NDUFB8 – NADH dehydrogenase [ubiquinone] 1 beta subcomplex subunit 8, mitochondrial, Sus scrofa [F1RWL7]

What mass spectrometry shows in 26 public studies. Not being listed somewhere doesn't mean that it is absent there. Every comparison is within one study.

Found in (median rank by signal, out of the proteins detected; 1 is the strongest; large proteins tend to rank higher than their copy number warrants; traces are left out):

heart; rank 260 of 2400 (1 study)
heart left ventricle; rank 260 of 2400 (2 studies, 230 to 300)
longissimus dorsi muscle; rank 470 of 5100 (1 study)
right atrium; rank 540 of 5200 (1 study)
right ventricle; rank 570 of 5000 (1 study)
sperm; rank 330 of 1700 (1 study)
sperm; rank 350 of 1800 (1 study)
left atrium; rank 600 of 5200 (1 study)
anterior pituitary cells; rank 840 of 6400 (1 study)
skeletal muscle; rank 520 of 1900 (2 studies, 480 to 560)
left ventricle; rank 880 of 5000 (1 study)
heart; rank 530 of 1400 (1 study)
liver; rank 1200 of 5600 (1 study)
vocal fold; rank 640 of 1600 (1 study)
caudate nucleus; rank 1200 of 5100 (1 study)
endometrium; rank 1300 of 5100 (1 study)
cerebral cortex; rank 1300 of 4600 (1 study)
pancreatic ductal organoids; rank 1900 of 8300 (1 study)
glomerulus; rank 810 of 1400 (1 study)
pancreas; rank 1800 of 6500 (2 studies, 1400 to 2200)
proximal colon; rank 1300 of 3500 (1 study)
fermented sausage (Sus scrofa with Lactococcus lactis); rank 1000 of 1900 (1 study)
IPEC-J2 cells (Sus scrofa with Salmonella enterica); rank 1100 of 2100 (1 study)
distal colon; rank 1400 of 3200 (1 study)
breast; rank 1200 of 2200 (1 study)
granulosa cells; rank 2100 of 3700 (2 studies, 1400 to 2800)
jejunum; rank 2100 of 3500 (1 study)
duodenum; rank 2400 of 3500 (1 study)
lung; rank 3100 of 4600 (1 study)

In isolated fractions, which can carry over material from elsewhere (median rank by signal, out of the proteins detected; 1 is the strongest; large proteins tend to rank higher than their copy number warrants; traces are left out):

gastric parietal cells, stimulation-associated vesicles; rank 450 of 2400 (1 study)
gastric parietal cells, tubulovesicles; rank 460 of 2400 (1 study)

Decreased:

6 months vs 0 months old, small-body Lijiang pigs — longissimus dorsi muscle of small-body Lijiang pigs — 1.5x (n=3)